Caenorhabditis elegans pat-12, Protein pat-12 [Q95QA6]

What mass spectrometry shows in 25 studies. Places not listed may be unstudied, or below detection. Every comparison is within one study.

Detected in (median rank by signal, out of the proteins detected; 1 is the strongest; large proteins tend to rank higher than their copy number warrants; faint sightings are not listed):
• whole animal  no. 540 of 5000 (3 studies, 330 to 650)
• young adult  no. 620 of 5200 (2 studies, 320 to 920)
• gravid adult  no. 500 of 3400 (1 study)
• whole organism  no. 720 of 3800 (7 studies, 90 to 970)
• whole body  no. 1000 of 5200 (6 studies, 470 to 1400)
• L4 larva  no. 1100 of 3800 (2 studies)
• adult worm  no. 810 of 2100 (1 study)

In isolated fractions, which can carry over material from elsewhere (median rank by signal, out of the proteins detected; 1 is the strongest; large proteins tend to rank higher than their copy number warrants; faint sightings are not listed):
• larva, soluble fraction  no. 180 of 790 (1 study)
• whole animal, insoluble fraction  no. 530 of 3900 (1 study)

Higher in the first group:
• adult day 10 vs adult day 1, in single whole adult Caenorhabditis elegans worms: 2.1× (n=10)
• adult day 5 vs adult day 1, in single whole adult Caenorhabditis elegans worms: 1.7× (n=11)
• daf-2(e1370) vs wild type, both at day 15 of adulthood, in whole adult C. elegans worms: 1.8× (n=4)

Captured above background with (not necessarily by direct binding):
• MSTR-1::TurboID pull-down vs wild-type N2 (no TurboID), in streptavidin pull-downs from L4-stage Caenorhabditis elegans worms grown on OP50 with biotin at 25 C: quantified only in MSTR-1 TurboID (n=3)
• DAF-16::TurboID pull-down vs control line pull-down, wild-type background, in streptavidin pull-downs of biotinylated proteins from whole Caenorhabditis elegans animals: 73× (n=3)
• DAF-16::TurboID pull-down in daf-2(e1370) vs control line pull-down, in streptavidin pull-downs of biotinylated proteins from whole Caenorhabditis elegans animals: 57× (n=3)
• ENDU-2::EGFP pull-down vs control pull-down, in anti-GFP immunoprecipitates from Caenorhabditis elegans animals: quantified only in ENDU-2 IP (n=2)

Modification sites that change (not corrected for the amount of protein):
• K88 ubiquitination (diGly remnant on lysine) (Q95QA6): rpn-6 RNAi vs empty-vector RNAi, in whole day-5 adult Caenorhabditis elegans worms: 2× higher (n=3)